Rattus norvegicus BMP-2 inducible kinase (Bmp2k)

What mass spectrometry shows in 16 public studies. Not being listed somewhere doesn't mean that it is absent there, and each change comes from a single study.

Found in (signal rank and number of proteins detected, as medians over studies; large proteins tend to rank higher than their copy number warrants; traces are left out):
• NR8383 cells: rank 2500 of 6000 (1 study)
• kidney: rank 3500 of 7300 (3 studies, 2800 to 5000)
• lung: rank 3600 of 7600 (2 studies, 3500 to 3700)
• glomerulus: rank 3900 of 6200 (1 study)
• heart: rank 4100 of 6700 (1 study)
• bone marrow mesenchymal stromal cells: rank 4300 of 7300 (1 study)
• hippocampus: rank 4600 of 7300 (2 studies, 3300 to 5900)
• neurointermediate lobe of pituitary: rank 5000 of 7400 (2 studies, 4900 to 5200)
• INS-1E cells: rank 6300 of 10000 (1 study)

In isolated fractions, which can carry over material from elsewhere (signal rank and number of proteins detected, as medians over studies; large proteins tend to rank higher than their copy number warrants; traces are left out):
• INS-1E cells, nucleus: rank 2200 of 9300 (1 study)

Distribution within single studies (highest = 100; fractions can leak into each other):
• fractions of INS-1E cells: nucleus 100, whole 12, membranes 9, cytoplasm 5

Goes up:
• neonatal rat ventricular myocytes in culture; Tbx18 transduction vs GFP transduction: 1.5x (n=5)

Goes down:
• rat alveolar macrophage NR8383 cells; iE-DAP (24 h) vs untreated: 1.5x (n=4)

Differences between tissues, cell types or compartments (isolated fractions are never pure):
• Rattus norvegicus INS-1E cells; nucleus vs total lysate: 7.7x higher (n=3)

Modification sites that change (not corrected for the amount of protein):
• S619 phosphorylation (F1M7M4): kidney of Wistar rats; tacrolimus vs DMSO/PEG vehicle: 1.6x lower (n=5)
• S884 and/or S885 phosphorylation (F1M7M4): differentiated rat L6 myotubes; hyperosmotic stress vs untreated: 1.9x higher (n=3)
• S936 phosphorylation (F1M7M4): differentiated rat L6 myotubes; hyperosmotic stress vs untreated: 2.7x lower (n=3)
• S937 phosphorylation (F1M7M4): differentiated rat L6 myotubes; hyperosmotic stress vs untreated: 2.7x lower (n=3)
• S946 phosphorylation (F1M7M4): differentiated rat L6 myotubes; hyperosmotic stress vs untreated: 1.6x lower (n=3)